Equus caballus ADD1, Adducin 1

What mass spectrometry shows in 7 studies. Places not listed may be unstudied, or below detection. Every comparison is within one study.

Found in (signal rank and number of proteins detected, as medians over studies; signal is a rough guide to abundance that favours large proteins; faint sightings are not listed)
  deep digital flexor tendon  #800 of 3900 (1 study)
  superficial digital flexor tendon  #880 of 4600 (1 study)
  right ventricle  #880 of 4600 (1 study)
  common digital extensor tendon  #910 of 3800 (1 study)
  left ventricle  #1100 of 4500 (1 study)
  endometrium  #760 of 2000 (1 study)
  myofibroblasts  #1000 of 3200 (1 study)
  dental pulp  #540 of 880 (1 study)
  right atrium  #1200 of 3900 (2 studies, 780 to 1600)
  left atrium  #1500 of 3100 (3 studies, 930 to 1800)